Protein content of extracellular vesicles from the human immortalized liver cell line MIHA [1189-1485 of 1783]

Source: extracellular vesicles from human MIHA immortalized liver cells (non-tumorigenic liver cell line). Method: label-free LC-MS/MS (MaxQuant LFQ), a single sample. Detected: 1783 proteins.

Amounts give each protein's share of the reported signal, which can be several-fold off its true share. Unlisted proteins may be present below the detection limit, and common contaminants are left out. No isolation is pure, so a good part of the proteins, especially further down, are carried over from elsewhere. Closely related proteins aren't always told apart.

- RPL24 [P83731]: 44 ppm
- FTL [P02792]: 44 ppm
- TRA2A [Q13595]: 44 ppm
- TMEM165 [Q9HC07]: 44 ppm
- GRHPR [Q9UBQ7]: 44 ppm
- CLEC3B [P05452]: 44 ppm
- TBCD [Q9BTW9]: 44 ppm
- ABHD10 [Q9NUJ1]: 44 ppm
- COPS2 [P61201]: 44 ppm
- TMT1A [Q9H8H3]: 44 ppm
- CTNNBL1 [Q8WYA6]: 43 ppm
- OAT [P04181]: 43 ppm
- CKB [P12277]: 43 ppm
- THOP1 [P52888]: 43 ppm
- DIAPH1 [O60610]: 43 ppm
- RAD50 [Q92878]: 43 ppm
- CDC37 [Q16543]: 43 ppm
- CCAR1 [Q8IX12]: 43 ppm
- HPN [P05981]: 43 ppm
- COG6 [Q9Y2V7]: 42 ppm
- VPS11 [Q9H270]: 42 ppm
- PDXDC1 [Q6P996]: 42 ppm
- UTP18 [Q9Y5J1]: 42 ppm
- SLC7A2 [P52569]: 42 ppm
- CLIC4 [Q9Y696]: 42 ppm
- RPL21 [P46778]: 42 ppm
- HNRNPH2 [P55795]: 42 ppm
- SNX17 [Q15036]: 42 ppm
- CST3 [P01034]: 42 ppm
- GORASP2 [Q9H8Y8]: 42 ppm
- DPP9 [Q86TI2]: 41 ppm
- THRAP3 [Q9Y2W1]: 41 ppm
- NCAPH [Q15003]: 41 ppm
- AGFG2 [O95081]: 41 ppm
- LCAT [P04180]: 41 ppm
- U2SURP [O15042]: 41 ppm
- RBM39 [Q14498]: 41 ppm
- USP24 [Q9UPU5]: 41 ppm
- SYPL1 [C9JYN0]: 41 ppm
- FERMT2 [Q96AC1]: 41 ppm
- SLC11A2 [P49281]: 41 ppm
- SLC17A5 [Q9NRA2]: 40 ppm
- KIAA0319L [Q8IZA0]: 40 ppm
- ALDH4A1 [P30038]: 40 ppm
- CACYBP [Q9HB71]: 40 ppm
- CD99 [P14209]: 40 ppm
- CSRP1 [P21291]: 40 ppm
- MANBA [O00462]: 40 ppm
- RHOF [Q9HBH0]: 40 ppm
- TMEM87A [Q8NBN3]: 40 ppm
- TRMT1 [Q9NXH9]: 40 ppm
- SAMHD1 [Q9Y3Z3]: 40 ppm
- LPP [Q93052]: 40 ppm
- LMBRD1 [Q9NUN5]: 40 ppm
- PELP1 [Q8IZL8]: 40 ppm
- FTH1 [P02794]: 40 ppm
- ENPP1 [P22413]: 40 ppm
- TRMT6 [Q9UJA5]: 40 ppm
- OSBPL3 [Q9H4L5]: 39 ppm
- HSPG2 [P98160]: 39 ppm
- TARDBP [Q13148]: 39 ppm
- HSDL2 [Q6YN16]: 39 ppm
- CTPS2 [Q9NRF8]: 39 ppm
- TMED9 [Q9BVK6]: 39 ppm
- HDAC6 [Q9UBN7]: 39 ppm
- PLSCR1 [O15162]: 39 ppm
- ANGPTL3 [Q9Y5C1]: 39 ppm
- SORT1 [Q99523]: 39 ppm
- RRAS2 [P62070]: 39 ppm
- TSPAN8 [P19075]: 39 ppm
- IQGAP1 [P46940]: 39 ppm
- CMBL [Q96DG6]: 39 ppm
- KDM1A [O60341]: 39 ppm
- NRP1 [O14786]: 39 ppm
- SORD [Q00796]: 39 ppm
- ZCCHC3 [Q9NUD5]: 38 ppm
- PDHA1 [P08559]: 38 ppm
- KHSRP [Q92945]: 38 ppm
- SPRYD7 [Q5W111]: 38 ppm
- FDPS [P14324]: 38 ppm
- MGRN1 [O60291]: 38 ppm
- PSMA3 [P25788]: 38 ppm
- ADGRG6 [Q86SQ4]: 38 ppm
- ARHGAP17 [Q68EM7]: 38 ppm
- COG8 [Q96MW5]: 38 ppm
- CEACAM1 [P13688]: 38 ppm
- DKK1 [O94907]: 38 ppm
- SPTAN1 [Q13813]: 37 ppm
- SNRPN/SNRPB [P63162]: 37 ppm
- STK24 [Q9Y6E0]: 37 ppm
- DCXR [Q7Z4W1]: 37 ppm
- BDH2 [Q9BUT1]: 37 ppm
- DKC1 [O60832]: 37 ppm
- PLOD3 [O60568]: 37 ppm
- SCCPDH [Q8NBX0]: 37 ppm
- DNAJC13 [O75165]: 37 ppm
- CPVL [Q9H3G5]: 37 ppm
- PRPF40A [O75400]: 36 ppm
- UBE2O [Q9C0C9]: 36 ppm
- TGOLN2 [O43493]: 36 ppm
- ZC3HAV1 [Q7Z2W4]: 36 ppm
- SLC4A2 [P04920]: 36 ppm
- RPS24 [P62847]: 36 ppm
- ATXN10 [Q9UBB4]: 36 ppm
- A1CF [Q9NQ94]: 36 ppm
- GPX2 [P18283]: 35 ppm
- PNP [P00491]: 35 ppm
- TOM1L1 [O75674]: 35 ppm
- CRYL1 [Q9Y2S2]: 35 ppm
- P4HA1 [P13674]: 35 ppm
- HEATR1 [Q9H583]: 35 ppm
- PTRH2 [Q9Y3E5]: 35 ppm
- SERINC3 [Q13530]: 35 ppm
- U2AF1L4/U2AF1 [Q8WU68]: 35 ppm
- SART3 [Q15020]: 35 ppm
- CUL7 [Q14999]: 35 ppm
- MCM6 [Q14566]: 35 ppm
- SF3B2 [Q13435]: 34 ppm
- ANGPTL2 [Q9UKU9]: 34 ppm
- LSS [P48449]: 34 ppm
- COG7 [P83436]: 34 ppm
- RPL26L1/RPL26 [Q9UNX3]: 34 ppm
- SEPTIN10 [Q9P0V9]: 34 ppm
- RNMT [O43148]: 34 ppm
- SLC12A4 [Q9UP95]: 34 ppm
- PCID2 [Q5JVF3]: 34 ppm
- MAPK14 [Q16539]: 34 ppm
- CBS [P35520]: 34 ppm
- GNL1 [P36915]: 34 ppm
- VTI1B [Q9UEU0]: 34 ppm
- DSTN [P60981]: 34 ppm
- WDR18 [Q9BV38]: 34 ppm
- PSMB2 [P49721]: 34 ppm
- DKK3 [Q9UBP4]: 33 ppm
- PGAM5 [Q96HS1]: 33 ppm
- FXR1 [P51114]: 33 ppm
- PDE12 [Q6L8Q7]: 33 ppm
- APP [P05067]: 33 ppm
- VAMP5 [O95183]: 33 ppm
- EIF4G2 [P78344]: 33 ppm
- COASY [Q13057]: 33 ppm
- ARPC2 [O15144]: 33 ppm
- ATP6V1H [Q9UI12]: 33 ppm
- ADH4 [P08319]: 33 ppm
- OSBP [P22059]: 33 ppm
- IPO11 [Q9UI26]: 32 ppm
- LGR4 [Q9BXB1]: 32 ppm
- ADGRG1 [Q9Y653]: 32 ppm
- SDC2 [P34741]: 32 ppm
- SEMA4B [Q9NPR2]: 32 ppm
- COL1A1 [P02452]: 32 ppm
- UTP4 [Q969X6]: 32 ppm
- NLE1 [Q9NVX2]: 32 ppm
- GOLGA7 [Q7Z5G4]: 32 ppm
- FAM120A [Q9NZB2]: 32 ppm
- COG5 [Q9UP83]: 32 ppm
- PSMB5 [P28074]: 32 ppm
- JAG1 [P78504]: 32 ppm
- SLC13A5 [Q86YT5]: 31 ppm
- CHMP2A [O43633]: 31 ppm
- SPNS1 [Q9H2V7]: 31 ppm
- NDRG3 [Q9UGV2]: 31 ppm
- PHKB [Q93100]: 31 ppm
- UBE2Z [Q9H832]: 31 ppm
- TM7SF3 [Q9NS93]: 31 ppm
- NAA10 [P41227]: 31 ppm
- HPCAL1 [P37235]: 31 ppm
- TMEM192 [Q8IY95]: 31 ppm
- SLC47A1 [Q96FL8]: 31 ppm
- ARF5 [P84085]: 31 ppm
- RAB3GAP1 [Q15042]: 31 ppm
- ATP6AP1 [Q15904]: 31 ppm
- ANAPC7 [Q9UJX3]: 30 ppm
- YIPF4 [Q9BSR8]: 30 ppm
- RAB4A [P20338]: 30 ppm
- B4E2S2 (Poly [ADP-ribose] polymerase): 30 ppm
- GALK2 [Q01415]: 30 ppm
- OSMR [Q99650]: 30 ppm
- PRPS1 [P60891]: 30 ppm
- AHNAK [Q09666]: 29 ppm
- PHKA2 [P46019]: 29 ppm
- ELMO2 [Q96JJ3]: 29 ppm
- NINJ1 [Q92982]: 29 ppm
- MRE11 [P49959]: 29 ppm
- USP15 [Q9Y4E8]: 29 ppm
- ANO6 [Q4KMQ2]: 29 ppm
- CPSF7 [Q8N684]: 29 ppm
- ABCC1 [P33527]: 29 ppm
- CMPK1 [P30085]: 29 ppm
- ASCC3 [Q8N3C0]: 29 ppm
- CDIP1 [Q9H305]: 28 ppm
- SLC35F6 [Q8N357]: 28 ppm
- GSTM3 [P21266]: 28 ppm
- TMEM87B [Q96K49]: 28 ppm
- SNX5 [Q9Y5X3]: 28 ppm
- AMT [P48728]: 28 ppm
- STXBP3 [O00186]: 28 ppm
- FAT1 [Q14517]: 28 ppm
- PES1 [O00541]: 28 ppm
- BCCIP [Q9P287]: 28 ppm
- TNFRSF1A [P19438]: 27 ppm
- NOC4L [Q9BVI4]: 27 ppm
- DNMT1 [P26358]: 27 ppm
- FCGRT [P55899]: 27 ppm
- EXOC4 [Q96A65]: 27 ppm
- ATXN2L [Q8WWM7]: 27 ppm
- ATG4B [Q9Y4P1]: 27 ppm
- ZDHHC20 [Q5W0Z9]: 27 ppm
- CLCN5 [P51795]: 26 ppm
- FZD5 [Q13467]: 26 ppm
- CORO7 [P57737]: 26 ppm
- SLC6A11 [P48066]: 26 ppm
- SLC23A2 [Q9UGH3]: 26 ppm
- HTT [P42858]: 26 ppm
- WASF2 [Q9Y6W5]: 26 ppm
- RPTOR [Q8N122]: 26 ppm
- MVB12A [Q96EY5]: 26 ppm
- TCOF1 [Q13428]: 26 ppm
- ITGB5 [P18084]: 25 ppm
- CSDE1 [O75534]: 25 ppm
- NPTN [Q9Y639]: 25 ppm
- ALDH1L1 [O75891]: 25 ppm
- IDE [P14735]: 25 ppm
- PACSIN2 [Q9UNF0]: 25 ppm
- CHMP1B [Q7LBR1]: 25 ppm
- CTR9 [Q6PD62]: 25 ppm
- BPNT2 [Q9NX62]: 25 ppm
- ACBD3 [Q9H3P7]: 25 ppm
- SMARCA4 [P51532]: 25 ppm
- B7Z5V6 (Lysosomal alpha-glucosidase): 25 ppm
- ZDHHC9 [Q9Y397]: 25 ppm
- SLCO4C1 [Q6ZQN7]: 25 ppm
- RPS10 [P46783]: 24 ppm
- MYO18A [Q92614]: 24 ppm
- RNPS1 [Q15287]: 24 ppm
- TMEM30A [Q9NV96]: 24 ppm
- GPT2 [Q8TD30]: 24 ppm
- CEP290 [O15078]: 24 ppm
- UTP3 [Q9NQZ2]: 24 ppm
- CRTAP [O75718]: 24 ppm
- ABHD17B [Q5VST6]: 24 ppm
- ITGAV [P06756]: 24 ppm
- ERBB2 [P04626]: 24 ppm
- HSPA4L [O95757]: 23 ppm
- PSMB7 [Q99436]: 23 ppm
- MITD1 [Q8WV92]: 23 ppm
- PYGB [P11216]: 23 ppm
- TXNDC5 [Q8NBS9]: 23 ppm
- ACP1 [P24666]: 23 ppm
- DMD [P11532]: 23 ppm
- LNPEP [Q9UIQ6]: 23 ppm
- IPO9 [Q96P70]: 23 ppm
- ASAH2 [Q9NR71]: 23 ppm
- OIT3 [Q8WWZ8]: 23 ppm
- MVK [Q03426]: 23 ppm
- PLD3 [Q8IV08]: 23 ppm
- PTPRS [G8JL96]: 23 ppm
- HEPACAM [Q14CZ8]: 23 ppm
- SLC6A14 [Q9UN76]: 23 ppm
- RPL35A [P18077]: 22 ppm
- ALDH3A2 [P51648]: 22 ppm
- FAM169A [Q9Y6X4]: 22 ppm
- CHMP1A [Q9HD42]: 22 ppm
- UCHL3 [P15374]: 22 ppm
- MIA2 [Q96PC5]: 22 ppm
- NECTIN2 [Q92692]: 22 ppm
- GRB2 [P62993]: 22 ppm
- DDX46 [Q7L014]: 22 ppm
- PIP4K2A/PIP4K2B [P48426]: 22 ppm
- HADHB [P55084]: 22 ppm
- AGT [P01019]: 22 ppm
- ADAMTS13 [Q76LX8]: 22 ppm
- SMARCA5 [O60264]: 22 ppm
- SNX1 [Q13596]: 22 ppm
- REEP6 [Q96HR9]: 22 ppm
- CD276 [Q5ZPR3]: 22 ppm
- RTRAF [Q9Y224]: 22 ppm
- PRPF6 [O94906]: 21 ppm
- ISG15 [P05161]: 21 ppm
- ALDOC [P09972]: 21 ppm
- LIPC [P11150]: 21 ppm
- CSNK1A1 [P48729]: 21 ppm
- RPL19 [P84098]: 21 ppm
- SEPTIN3 [Q9UH03]: 21 ppm
- SRRM2 [Q9UQ35]: 21 ppm
- FBLN1 [P23142]: 21 ppm
- FRRS1 [Q6ZNA5]: 20 ppm
- LYN [P07948]: 20 ppm
- GLT8D1 [Q68CQ7]: 20 ppm
- WBP2 [Q969T9]: 20 ppm
- LRPPRC [P42704]: 20 ppm
- TBC1D24 [Q9ULP9]: 20 ppm
- A0A384MDZ8 (Alpha-aminoadipic semialdehyde dehydrogenase): 20 ppm
- ADNP [Q9H2P0]: 20 ppm
- LSM12 [Q3MHD2]: 20 ppm
- BCLAF1 [Q9NYF8]: 20 ppm
- ADRM1 [Q16186]: 20 ppm